RHTO_02113 (Sulfite reductase (NADPH) hemoprotein beta-component), Rhodotorula toruloides

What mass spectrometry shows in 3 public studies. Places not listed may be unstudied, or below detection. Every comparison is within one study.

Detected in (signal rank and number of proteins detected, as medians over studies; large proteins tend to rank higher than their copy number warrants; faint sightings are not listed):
  cultured cells [rank 270 of 2800 (3 studies, 230 to 500)]

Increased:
  adapted strain with 20 mmol/L H2O2 (171 h) vs parental strain without H2O2 (168 h), both in late stationary phase — Rhodotorula toruloides cells grown on xylose in batch bioreactors — 1.5× (n=3)

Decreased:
  120 h stationary phase vs 48 h exponential phase — Rhodotorula toruloides cells grown on xylose in batch bioreactors — 2.3× (n=3)
  168 h late stationary phase vs 48 h exponential phase — Rhodotorula toruloides cells grown on xylose in batch bioreactors — 2.5× (n=3)